## tfr1a, Transferrin receptor protein 1 in Danio rerio

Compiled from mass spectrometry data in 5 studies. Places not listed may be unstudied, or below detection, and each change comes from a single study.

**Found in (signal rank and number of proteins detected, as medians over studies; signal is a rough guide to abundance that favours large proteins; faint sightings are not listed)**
atrium	rank 460 of 5300 (1 study)
PAC2 cells	rank 520 of 6400 (1 study)
ventricle	rank 590 of 5000 (1 study)
heart	rank 760 of 1200 (1 study)
larval trunk	rank 1800 of 5700 (1 study)
embryo	rank 2700 of 7700 (1 study)

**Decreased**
day 14 (stationary phase) vs day 8 (exponential phase), in zebrafish PAC2 embryonic cell line cultured cells: 3.1-fold (n=4)
day 28 (late stationary phase) vs day 4 (early exponential phase), in zebrafish PAC2 embryonic cell line cultured cells: 4.4-fold (n=3)
day 18 (early stationary phase) vs day 7 (mid-exponential phase), in zebrafish PAC2 embryonic cell line cultured cells: 4.1-fold (n=3)